Title: ddx3xb (RNA helicase) in Danio rerio

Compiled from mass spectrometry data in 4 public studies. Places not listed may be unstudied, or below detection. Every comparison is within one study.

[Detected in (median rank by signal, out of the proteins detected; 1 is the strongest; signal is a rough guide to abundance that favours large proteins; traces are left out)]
• PAC2 cells; #510 of 6400 (1 study)
• larva; #840 of 6000 (1 study)
• embryo; #720 of 1500 (1 study)
• liver; #2700 of 5200 (1 study)

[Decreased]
• day 28 (late stationary phase) vs day 4 (early exponential phase), in zebrafish PAC2 embryonic cell line cultured cells: 1.6-fold (n=3)
• day 18 (early stationary phase) vs day 7 (mid-exponential phase), in zebrafish PAC2 embryonic cell line cultured cells: 1.7-fold (n=3)